**rpl14, 60S ribosomal protein L14, Xenopus tropicalis [Q28CV5]**

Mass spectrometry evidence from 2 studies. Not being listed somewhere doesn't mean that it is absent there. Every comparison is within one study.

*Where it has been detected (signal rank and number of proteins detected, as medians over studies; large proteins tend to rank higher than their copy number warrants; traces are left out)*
- embryo	no. 370 of 1900 (1 study)
- back skin	no. 420 of 2100 (1 study)
- toe tip	no. 480 of 2300 (1 study)
- toe tip with claw	no. 560 of 2100 (1 study)